## IFT88, Intraflagellar transport particle protein 88 in Chlamydomonas reinhardtii [A8JCJ2]

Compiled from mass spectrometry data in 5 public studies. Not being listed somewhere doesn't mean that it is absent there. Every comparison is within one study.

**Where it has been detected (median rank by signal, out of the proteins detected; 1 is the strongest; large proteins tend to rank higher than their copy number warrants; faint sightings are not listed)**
cultured cells | rank 2200 of 3500 (1 study)

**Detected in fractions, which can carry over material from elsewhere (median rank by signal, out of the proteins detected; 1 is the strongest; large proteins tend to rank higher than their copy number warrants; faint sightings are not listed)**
flagella, membrane and matrix | rank 35 of 560 (1 study)
cultured cells, extracellular vesicles | rank 170 of 1400 (1 study)
cilia | rank 180 of 940 (1 study)
cultured cells, cilia | rank 210 of 820 (1 study)